**Sp2, Sp2 transcription factor, Rattus norvegicus**

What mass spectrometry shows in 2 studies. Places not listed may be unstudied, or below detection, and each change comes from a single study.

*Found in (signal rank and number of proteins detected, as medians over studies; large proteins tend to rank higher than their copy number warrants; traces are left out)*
• INS-1E cells  #7100 of 10000 (1 study)

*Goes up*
• bile acid diet (1% w/w, 10 days) vs control diet [colonic epithelial cells isolated from male Wistar Munich rats]: 1.4× (n=5)

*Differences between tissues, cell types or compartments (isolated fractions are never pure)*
• nucleus vs total lysate [Rattus norvegicus INS-1E cells]: 3.1× higher (n=3)